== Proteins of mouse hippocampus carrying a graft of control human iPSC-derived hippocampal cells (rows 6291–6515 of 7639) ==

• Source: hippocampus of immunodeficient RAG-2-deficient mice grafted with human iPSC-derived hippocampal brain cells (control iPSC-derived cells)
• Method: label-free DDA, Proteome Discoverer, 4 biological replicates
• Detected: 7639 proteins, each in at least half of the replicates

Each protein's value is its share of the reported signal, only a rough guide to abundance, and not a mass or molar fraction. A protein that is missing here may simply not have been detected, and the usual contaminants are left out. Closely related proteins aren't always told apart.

• KCNJ6 G protein-activated inward rectifier potassium channel 2 [P48051] from Homo sapiens	1.5 ppm
• PCDH11X Protocadherin-11 X-linked [Q9BZA7] from Homo sapiens	1.5 ppm
• Serf2 Small EDRK-rich factor 2 [P84102] from Mus musculus	1.5 ppm
• Acox1 Peroxisomal acyl-coenzyme A oxidase 1 [Q9R0H0] from Mus musculus	1.5 ppm
• Rtf1 RNA polymerase-associated protein RTF1 homolog [A2AQ19] from Mus musculus	1.5 ppm
• MFSD4A Major facilitator superfamily domain-containing protein 4A [Q8N468] from Homo sapiens	1.5 ppm
• Msra Mitochondrial peptide methionine sulfoxide reductase [Q9D6Y7] from Mus musculus	1.5 ppm
• Dst Dystonin [Q91ZU6] from Mus musculus	1.5 ppm
• Rbp1 Retinol-binding protein 1 [Q00915] from Mus musculus	1.5 ppm
• Safb Scaffold attachment factor B1 [D3YXK2] from Mus musculus	1.5 ppm
• LNPEP Leucyl-cystinyl aminopeptidase [Q9UIQ6] from Homo sapiens	1.5 ppm
• SLC9A1 Sodium/hydrogen exchanger 1 [P19634] from Homo sapiens	1.5 ppm
• Aplp2 Amyloid beta precursor like protein 2 [Q06335] from Mus musculus	1.5 ppm
• MEGF10 Multiple epidermal growth factor-like domains protein 10 [Q96KG7] from Homo sapiens	1.5 ppm
• Gamt Guanidinoacetate N-methyltransferase [O35969] from Mus musculus	1.5 ppm
• Serpinb1a Leukocyte elastase inhibitor A [Q9D154] from Mus musculus	1.5 ppm
• Wnk2 Serine/threonine-protein kinase WNK2 [Q3UH66] from Mus musculus	1.5 ppm
• Stk39 STE20/SPS1-related proline-alanine-rich protein kinase [Q9Z1W9] from Mus musculus	1.5 ppm
• Cdk9 Cyclin-dependent kinase 9 [Q99J95] from Mus musculus	1.5 ppm
• Ggct Gamma-glutamylcyclotransferase [Q9D7X8] from Mus musculus	1.5 ppm
• Grm3 Metabotropic glutamate receptor 3 [Q9QYS2] from Mus musculus	1.5 ppm
• Sco1 Protein SCO1 homolog, mitochondrial [Q5SUC9] from Mus musculus	1.5 ppm
• Abhd16a Phosphatidylserine lipase ABHD16A [Q9Z1Q2] from Mus musculus	1.5 ppm
• Trim9 E3 ubiquitin-protein ligase TRIM9 [Q8C7M3] from Mus musculus	1.5 ppm
• Zdbf2 DBF4-type zinc finger-containing protein 2 homolog [Q5SS00] from Mus musculus	1.5 ppm
• ZFPL1 Zinc finger protein-like 1 [O95159] from Homo sapiens	1.5 ppm
• Klhl26 Kelch-like protein 26 [Q8BGY4] from Mus musculus	1.5 ppm
• Arfip2 Arfaptin-2 [Q8K221] from Mus musculus	1.5 ppm
• Sfpq Splicing factor, proline- and glutamine-rich [Q8VIJ6] from Mus musculus	1.5 ppm
• Gcdh Glutaryl-CoA dehydrogenase, mitochondrial [Q60759] from Mus musculus	1.5 ppm
• ANO8 Anoctamin-8 [Q9HCE9] from Homo sapiens	1.5 ppm
• B4GALNT1 Beta-1,4 N-acetylgalactosaminyltransferase 1 [Q00973] from Homo sapiens	1.5 ppm
• PCDHA6 Protocadherin alpha-6 [Q9UN73] from Homo sapiens	1.5 ppm
• Eif2s1 Eukaryotic translation initiation factor 2 subunit 1 [Q6ZWX6] from Mus musculus	1.5 ppm
• DPH5 Diphthine methyl ester synthase [Q9H2P9] from Homo sapiens	1.5 ppm
• DLGAP3 Disks large-associated protein 3 [O95886] from Homo sapiens	1.5 ppm
• Selenow Selenoprotein W [P63300] from Mus musculus	1.5 ppm
• FBXL15 F-box/LRR-repeat protein 15 [Q9H469] from Homo sapiens	1.5 ppm
• Vta1 Vacuolar protein sorting-associated protein VTA1 homolog [Q9CR26] from Mus musculus	1.5 ppm
• HBA1 Hemoglobin subunit alpha [P69905] from Homo sapiens	1.5 ppm
• Prkag2 5'-AMP-activated protein kinase subunit gamma-2 [Q91WG5] from Mus musculus	1.5 ppm
• AMPD3 AMP deaminase 3 [Q01432] from Homo sapiens	1.5 ppm
• KCNMA1 Calcium-activated potassium channel subunit alpha-1 [Q12791] from Homo sapiens	1.5 ppm
• Pithd1 PITH domain-containing protein 1 [Q8BWR2] from Mus musculus	1.5 ppm
• Lyplal1 Lysophospholipase-like protein 1 [Q3UFF7] from Mus musculus	1.5 ppm
• FOXRED1 FAD-dependent oxidoreductase domain-containing protein 1 [Q96CU9] from Homo sapiens	1.5 ppm
• ALG13 UDP-N-acetylglucosamine transferase subunit ALG13 [Q9NP73] from Homo sapiens	1.5 ppm
• Ctsz Cathepsin Z [Q9WUU7] from Mus musculus	1.5 ppm
• LEO1 RNA polymerase-associated protein LEO1 [Q8WVC0] from Homo sapiens	1.5 ppm
• Trio Triple functional domain protein [Q0KL02] from Mus musculus	1.5 ppm
• SMARCA1 SWI/SNF-related matrix-associated actin-dependent regulator of chromatin subfamily A member 1 [P28370] from Homo sapiens	1.5 ppm
• SPECC1 Cytospin-B [Q5M775] from Homo sapiens	1.5 ppm
• CHML Rab proteins geranylgeranyltransferase component A 2 [P26374] from Homo sapiens	1.5 ppm
• GMPPA Mannose-1-phosphate guanylyltransferase regulatory subunit alpha [Q96IJ6] from Homo sapiens	1.5 ppm
• Pik3r4 Phosphoinositide 3-kinase regulatory subunit 4 [Q8VD65] from Mus musculus	1.5 ppm
• Mlec Malectin [Q6ZQI3] from Mus musculus	1.5 ppm
• Pcyt2 Ethanolamine-phosphate cytidylyltransferase [Q922E4] from Mus musculus	1.5 ppm
• NECAP2 Adaptin ear-binding coat-associated protein 2 [Q9NVZ3] from Homo sapiens	1.5 ppm
• HSPB8 Heat shock protein beta-8 [Q9UJY1] from Homo sapiens	1.5 ppm
• CTNNBL1 Beta-catenin-like protein 1 [Q8WYA6] from Homo sapiens	1.5 ppm
• SATB2 DNA-binding protein SATB2 [Q9UPW6] from Homo sapiens	1.5 ppm
• Ctnnd1 Catenin delta-1 [P30999] from Mus musculus	1.5 ppm
• Plekhb1 Pleckstrin homology domain-containing family B member 1 [Q9QYE9] from Mus musculus	1.5 ppm
• Eif2s2 Eukaryotic translation initiation factor 2 subunit 2 [Q99L45] from Mus musculus	1.5 ppm
• Osbpl9 Oxysterol-binding protein-related protein 9 [A2A8Z1] from Mus musculus	1.5 ppm
• Rad23b UV excision repair protein RAD23 homolog B [P54728] from Mus musculus	1.5 ppm
• Timm13 Mitochondrial import inner membrane translocase subunit Tim13 [P62075] from Mus musculus	1.5 ppm
• Gclc Glutamate--cysteine ligase catalytic subunit [P97494] from Mus musculus	1.5 ppm
• SHPK Sedoheptulokinase [Q9UHJ6] from Homo sapiens	1.5 ppm
• Asf1a Histone chaperone ASF1A [Q9CQE6] from Mus musculus	1.4 ppm
• CA4 Carbonic anhydrase 4 [P22748] from Homo sapiens	1.4 ppm
• ANAPC7 Anaphase-promoting complex subunit 7 [Q9UJX3] from Homo sapiens	1.4 ppm
• SIPA1L1 Signal-induced proliferation-associated 1-like protein 1 [O43166] from Homo sapiens	1.4 ppm
• MON1A Vacuolar fusion protein MON1 homolog A [Q86VX9] from Homo sapiens	1.4 ppm
• Gsk3b Glycogen synthase kinase-3 beta [Q9WV60] from Mus musculus	1.4 ppm
• Esam Endothelial cell-selective adhesion molecule [Q925F2] from Mus musculus	1.4 ppm
• PLEKHA1 Pleckstrin homology domain-containing family A member 1 [Q9HB21] from Homo sapiens	1.4 ppm
• GRK5 G protein-coupled receptor kinase 5 [P34947] from Homo sapiens	1.4 ppm
• TMEM87A Transmembrane protein 87A [Q8NBN3] from Homo sapiens	1.4 ppm
• Mbd3 Methyl-CpG-binding domain protein 3 [Q9Z2D8] from Mus musculus	1.4 ppm
• Upf1 Regulator of nonsense transcripts 1 [Q9EPU0] from Mus musculus	1.4 ppm
• Rprd1b Regulation of nuclear pre-mRNA domain-containing protein 1B [Q9CSU0] from Mus musculus	1.4 ppm
• Sirt5 NAD-dependent protein deacylase sirtuin-5, mitochondrial [Q8K2C6] from Mus musculus	1.4 ppm, detected in 3 of 4
• MAGED1 Melanoma-associated antigen D1 [Q9Y5V3] from Homo sapiens	1.4 ppm
• Ndufv3 NADH dehydrogenase [ubiquinone] flavoprotein 3, mitochondrial [Q8BK30] from Mus musculus	1.4 ppm
• Atg3 Ubiquitin-like-conjugating enzyme ATG3 [Q9CPX6] from Mus musculus	1.4 ppm
• Pitpnb Phosphatidylinositol transfer protein beta isoform [P53811] from Mus musculus	1.4 ppm
• CMC1 COX assembly mitochondrial protein homolog [Q7Z7K0] from Homo sapiens	1.4 ppm
• Clstn2 Calsyntenin-2 [Q9ER65] from Mus musculus	1.4 ppm
• PPP1R3F Protein phosphatase 1 regulatory subunit 3F [Q6ZSY5] from Homo sapiens	1.4 ppm
• Tmx4 Thioredoxin-related transmembrane protein 4 [Q8C0L0] from Mus musculus	1.4 ppm
• AKT2 RAC-beta serine/threonine-protein kinase [P31751] from Homo sapiens	1.4 ppm
• DACT3 Dapper homolog 3 [Q96B18] from Homo sapiens	1.4 ppm
• Thrap3 Thyroid hormone receptor-associated protein 3 [Q569Z6] from Mus musculus	1.4 ppm
• Cse1l Exportin-2 [Q9ERK4] from Mus musculus	1.4 ppm
• Gde1 Glycerophosphodiester phosphodiesterase 1 [Q9JL56] from Mus musculus	1.4 ppm
• Dclk2 Serine/threonine-protein kinase DCLK2 [Q6PGN3] from Mus musculus	1.4 ppm
• KCNJ3 G protein-activated inward rectifier potassium channel 1 [P48549] from Homo sapiens	1.4 ppm
• CNTNAP3B Contactin-associated protein-like 3B [Q96NU0] from Homo sapiens	1.4 ppm
• Prxl2b Prostamide/prostaglandin F synthase [Q9DB60] from Mus musculus	1.4 ppm
• Naa30 N-alpha-acetyltransferase 30 [Q8CES0] from Mus musculus	1.4 ppm
• Bag3 BAG family molecular chaperone regulator 3 [Q9JLV1] from Mus musculus	1.4 ppm
• Bcap29 B-cell receptor-associated protein 29 [Q61334] from Mus musculus	1.4 ppm
• Qrich1 Transcriptional regulator QRICH1 [Q3UA37] from Mus musculus	1.4 ppm
• RAF1 RAF proto-oncogene serine/threonine-protein kinase [P04049] from Homo sapiens	1.4 ppm
• Chm Rab proteins geranylgeranyltransferase component A 1 [Q9QXG2] from Mus musculus	1.4 ppm
• PSME3IP1 PSME3-interacting protein [Q9GZU8] from Homo sapiens	1.4 ppm
• TCEAL6 Transcription elongation factor A protein-like 6 [Q6IPX3] from Homo sapiens	1.4 ppm
• Acss1 Acetyl-coenzyme A synthetase 2-like, mitochondrial [Q99NB1] from Mus musculus	1.4 ppm
• JMJD7 Bifunctional peptidase and (3S)-lysyl hydroxylase JMJD7 [P0C870] from Homo sapiens	1.4 ppm
• Nono Non-POU domain-containing octamer-binding protein [Q99K48] from Mus musculus	1.4 ppm
• Prpsap1 Phosphoribosyl pyrophosphate synthase-associated protein 1 [Q9D0M1] from Mus musculus	1.4 ppm
• RAB11FIP2 Rab11 family-interacting protein 2 [Q7L804] from Homo sapiens	1.4 ppm
• NISCH Nischarin [Q9Y2I1] from Homo sapiens	1.4 ppm
• Kcna4 Potassium voltage-gated channel subfamily A member 4 [Q61423] from Mus musculus	1.4 ppm
• HLA-H Putative HLA class I histocompatibility antigen, alpha chain H [P01893] from Homo sapiens	1.4 ppm
• Gyg1 Glycogenin-1 [Q9R062] from Mus musculus	1.4 ppm
• Tmem35a Novel acetylcholine receptor chaperone [Q9D328] from Mus musculus	1.4 ppm
• Rab4b Ras-related protein Rab-4B [Q91ZR1] from Mus musculus	1.4 ppm
• TSPAN4 Tetraspanin-4 [O14817] from Homo sapiens	1.4 ppm
• CCM2 Cerebral cavernous malformations 2 protein [Q9BSQ5] from Homo sapiens	1.4 ppm
• Eif5a2 Eukaryotic translation initiation factor 5A-2 [Q8BGY2] from Mus musculus	1.4 ppm
• Hexa Beta-hexosaminidase subunit alpha [P29416] from Mus musculus	1.4 ppm
• ACSBG1 Long-chain-fatty-acid--CoA ligase ACSBG1 [Q96GR2] from Homo sapiens	1.4 ppm
• NUBPL Iron-sulfur cluster transfer protein NUBPL [Q8TB37] from Homo sapiens	1.4 ppm
• TBC1D4 TBC1 domain family member 4 [O60343] from Homo sapiens	1.4 ppm
• Ssbp3 Single-stranded DNA-binding protein 3 [Q9D032] from Mus musculus	1.4 ppm
• MRPS24 Small ribosomal subunit protein uS3m [Q96EL2] from Homo sapiens	1.4 ppm
• Huwe1 E3 ubiquitin-protein ligase HUWE1 [Q7TMY8] from Mus musculus	1.4 ppm
• Copb1 Coatomer subunit beta [Q9JIF7] from Mus musculus	1.4 ppm
• NAPRT Nicotinate phosphoribosyltransferase [Q6XQN6] from Homo sapiens	1.4 ppm
• STUM Protein stum homolog [Q69YW2] from Homo sapiens	1.4 ppm
• Ddx5 Probable ATP-dependent RNA helicase DDX5 [Q61656] from Mus musculus	1.4 ppm
• PPP1R3G Protein phosphatase 1 regulatory subunit 3G [B7ZBB8] from Homo sapiens	1.4 ppm
• Vps45 Vacuolar protein sorting-associated protein 45 [P97390] from Mus musculus	1.4 ppm
• Flii Protein flightless-1 homolog [Q9JJ28] from Mus musculus	1.4 ppm
• Nherf2 Na(+)/H(+) exchange regulatory cofactor NHE-RF2 [Q9JHL1] from Mus musculus	1.4 ppm
• Prkacb cAMP-dependent protein kinase catalytic subunit beta [P68181] from Mus musculus	1.4 ppm
• LGMN Legumain [Q99538] from Homo sapiens	1.4 ppm
• Rabl6 Rab-like protein 6 [Q5U3K5] from Mus musculus	1.4 ppm
• Rab9a Ras-related protein Rab-9A [Q9R0M6] from Mus musculus	1.4 ppm
• LRFN2 Leucine-rich repeat and fibronectin type-III domain-containing protein 2 [Q9ULH4] from Homo sapiens	1.4 ppm
• Rrbp1 Ribosome-binding protein 1 [Q99PL5] from Mus musculus	1.4 ppm
• MSI1 RNA-binding protein Musashi homolog 1 [O43347] from Homo sapiens	1.4 ppm
• Cul3 Cullin-3 [Q9JLV5] from Mus musculus	1.4 ppm
• PTPRN2 Receptor-type tyrosine-protein phosphatase N2 [Q92932] from Homo sapiens	1.4 ppm
• Maea E3 ubiquitin-protein transferase MAEA [Q4VC33] from Mus musculus	1.4 ppm
• QNG1 Queuosine 5'-phosphate N-glycosylase/hydrolase [Q5T6V5] from Homo sapiens	1.4 ppm
• PYCR1 Pyrroline-5-carboxylate reductase 1, mitochondrial [P32322] from Homo sapiens	1.4 ppm
• Vamp7 Vesicle-associated membrane protein 7 [P70280] from Mus musculus	1.3 ppm
• FUCA1 Tissue alpha-L-fucosidase [P04066] from Homo sapiens	1.3 ppm
• C1ql3 Complement C1q-like protein 3 [Q9ESN4] from Mus musculus	1.3 ppm
• FN1 Fibronectin [P02751] from Homo sapiens	1.3 ppm
• Ppp4r1 Serine/threonine-protein phosphatase 4 regulatory subunit 1 [Q8K2V1] from Mus musculus	1.3 ppm
• SRSF4 Serine/arginine-rich splicing factor 4 [Q08170] from Homo sapiens	1.3 ppm
• Nlgn3 Neuroligin-3 [Q8BYM5] from Mus musculus	1.3 ppm
• IPO13 Importin-13 [O94829] from Homo sapiens	1.3 ppm
• SNX19 Sorting nexin-19 [Q92543] from Homo sapiens	1.3 ppm
• Ap3m1 AP-3 complex subunit mu-1 [Q9JKC8] from Mus musculus	1.3 ppm
• ALDH16A1 Aldehyde dehydrogenase family 16 member A1 [Q8IZ83] from Homo sapiens	1.3 ppm
• NUP88 Nuclear pore complex protein Nup88 [Q99567] from Homo sapiens	1.3 ppm
• COMMD5 COMM domain-containing protein 5 [Q9GZQ3] from Homo sapiens	1.3 ppm
• Denr Density-regulated protein [Q9CQJ6] from Mus musculus	1.3 ppm
• Tmem65 Transmembrane protein 65 [Q4VAE3] from Mus musculus	1.3 ppm
• Grik3 Glutamate receptor ionotropic, kainate 3 [B1AS29] from Mus musculus	1.3 ppm
• RRM2B Ribonucleoside-diphosphate reductase subunit M2 B [Q7LG56] from Homo sapiens	1.3 ppm
• Gjc3 Gap junction gamma-3 protein [Q921C1] from Mus musculus	1.3 ppm
• OSBP2 Oxysterol-binding protein 2 [Q969R2] from Homo sapiens	1.3 ppm
• Dip2b Disco-interacting protein 2 homolog B [Q3UH60] from Mus musculus	1.3 ppm
• Cpne3 Copine-3 [Q8BT60] from Mus musculus	1.3 ppm, detected in 3 of 4
• Cep170b Centrosomal protein of 170 kDa protein B [Q80U49] from Mus musculus	1.3 ppm, detected in 3 of 4
• HOOK3 Protein Hook homolog 3 [Q86VS8] from Homo sapiens	1.3 ppm
• Bcat2 Branched-chain-amino-acid aminotransferase, mitochondrial [O35855] from Mus musculus	1.3 ppm, detected in 3 of 4
• Bola1 BolA-like protein 1 [Q9D8S9] from Mus musculus	1.3 ppm
• ARHGAP33 Rho GTPase-activating protein 33 [O14559] from Homo sapiens	1.3 ppm
• Ctnna1 Catenin alpha-1 [P26231] from Mus musculus	1.3 ppm
• RBM4B RNA-binding protein 4B [Q9BQ04] from Homo sapiens	1.3 ppm
• Dock9 Dedicator of cytokinesis protein 9 [Q8BIK4] from Mus musculus	1.3 ppm
• Fetub Fetuin-B [Q9QXC1] from Mus musculus	1.3 ppm
• Msmo1 Methylsterol monooxygenase 1 [Q9CRA4] from Mus musculus	1.3 ppm
• ITM2B Integral membrane protein 2B [Q9Y287] from Homo sapiens	1.3 ppm, detected in 3 of 4
• ZW10 Centromere/kinetochore protein zw10 homolog [O43264] from Homo sapiens	1.3 ppm
• Fkbp5 Peptidyl-prolyl cis-trans isomerase FKBP5 [Q64378] from Mus musculus	1.3 ppm
• Uap1 UDP-N-acetylhexosamine pyrophosphorylase [Q91YN5] from Mus musculus	1.3 ppm
• Chchd4 Mitochondrial intermembrane space import and assembly protein 40 [Q8VEA4] from Mus musculus	1.3 ppm
• KCNA6 Potassium voltage-gated channel subfamily A member 6 [P17658] from Homo sapiens	1.3 ppm
• Bola2 BolA-like protein 2 [Q8BGS2] from Mus musculus	1.3 ppm
• Hcls1 Hematopoietic lineage cell-specific protein [P49710] from Mus musculus	1.3 ppm
• DENND11 DENN domain-containing protein 11 [A4D1U4] from Homo sapiens	1.3 ppm
• Eef1e1 Eukaryotic translation elongation factor 1 epsilon-1 [Q9D1M4] from Mus musculus	1.3 ppm
• TSPAN6 Tetraspanin-6 [O43657] from Homo sapiens	1.3 ppm
• TRUB1 Pseudouridylate synthase TRUB1 [Q8WWH5] from Homo sapiens	1.3 ppm
• Mpp3 MAGUK p55 subfamily member 3 [O88910] from Mus musculus	1.3 ppm
• FABP6 Gastrotropin [P51161] from Homo sapiens	1.3 ppm
• USP12 Ubiquitin carboxyl-terminal hydrolase 12 [O75317] from Homo sapiens	1.3 ppm
• GOLM2 Protein GOLM2 [Q6P4E1] from Homo sapiens	1.3 ppm
• RBM6 RNA-binding protein 6 [P78332] from Homo sapiens	1.3 ppm
• Kcnj6 G protein-activated inward rectifier potassium channel 2 [P48542] from Mus musculus	1.3 ppm
• Czib CXXC motif containing zinc binding protein [Q8BHG2] from Mus musculus	1.3 ppm
• THOC6 THO complex subunit 6 [Q86W42] from Homo sapiens	1.3 ppm
• GFER FAD-linked sulfhydryl oxidase ALR [P55789] from Homo sapiens	1.3 ppm
• As3mt Arsenite methyltransferase [Q91WU5] from Mus musculus	1.3 ppm
• Cpne1 Copine-1 [Q8C166] from Mus musculus	1.3 ppm, detected in 3 of 4
• Cacng2 Voltage-dependent calcium channel gamma-2 subunit [O88602] from Mus musculus	1.3 ppm
• N4BP1 NEDD4-binding protein 1 [O75113] from Homo sapiens	1.3 ppm
• Kif1a Kinesin-like protein KIF1A [P33173] from Mus musculus	1.3 ppm
• DLGAP1 Disks large-associated protein 1 [O14490] from Homo sapiens	1.3 ppm
• LRRC75A Leucine-rich repeat-containing protein 75A [Q8NAA5] from Homo sapiens	1.3 ppm
• SRSF12 Serine/arginine-rich splicing factor 12 [Q8WXF0] from Homo sapiens	1.3 ppm
• FBXL2 F-box/LRR-repeat protein 2 [Q9UKC9] from Homo sapiens	1.3 ppm
• Ak2 Adenylate kinase 2, mitochondrial [Q9WTP6] from Mus musculus	1.3 ppm, detected in 3 of 4
• Caprin1 Caprin-1 [Q60865] from Mus musculus	1.3 ppm
• MRPS10 Small ribosomal subunit protein uS10m [P82664] from Homo sapiens	1.3 ppm
• HLA-C HLA class I histocompatibility antigen, C alpha chain [P10321] from Homo sapiens	1.3 ppm
• SCAI Protein SCAI [Q8N9R8] from Homo sapiens	1.3 ppm
• GOSR1 Golgi SNAP receptor complex member 1 [O95249] from Homo sapiens	1.3 ppm
• Cog6 Conserved oligomeric Golgi complex subunit 6 [Q8R3I3] from Mus musculus	1.3 ppm
• UBR3 E3 ubiquitin-protein ligase UBR3 [Q6ZT12] from Homo sapiens	1.3 ppm
• GPC2 Glypican-2 [Q8N158] from Homo sapiens	1.3 ppm
• Ift22 Intraflagellar transport protein 22 homolog [Q9DAI2] from Mus musculus	1.3 ppm
• Fam171a2 Protein FAM171A2 [A2A699] from Mus musculus	1.3 ppm, detected in 3 of 4
• Psip1 PC4 and SFRS1-interacting protein [Q99JF8] from Mus musculus	1.3 ppm
• Gtf2i General transcription factor II-I [Q9ESZ8] from Mus musculus	1.3 ppm
• Rundc3b RUN domain-containing protein 3B [Q6PDC0] from Mus musculus	1.3 ppm
• Psmd8 26S proteasome non-ATPase regulatory subunit 8 [Q9CX56] from Mus musculus	1.3 ppm